## Pseudomonas aeruginosa PA14_68070, Putative ABC transporter, periplasmic amino acid-binding protein

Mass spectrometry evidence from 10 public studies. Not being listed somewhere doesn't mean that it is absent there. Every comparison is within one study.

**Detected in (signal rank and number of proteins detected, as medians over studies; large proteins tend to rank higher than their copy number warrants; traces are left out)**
  pellicle biofilm	rank 34 of 1800 (1 study)
  cultured cells	rank 530 of 2500 (8 studies, middle half 350 to 820)

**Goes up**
  Pseudomonas aeruginosa PA14 liquid cultures; 6 h vs 1 h of growth: 1.6x (n=4)

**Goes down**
  Pseudomonas aeruginosa PA14 cultures; SsoPox W263I lactonase vs inactive SsoPox 5A8: 2.1x (n=4)
  Pseudomonas aeruginosa PA14 cultures; GcL lactonase vs inactive SsoPox 5A8: 2.6x (n=4)
  Pseudomonas aeruginosa PA14 cultures; SsoPox W263I plus GcL lactonases vs inactive SsoPox 5A8: 1.9x (n=4)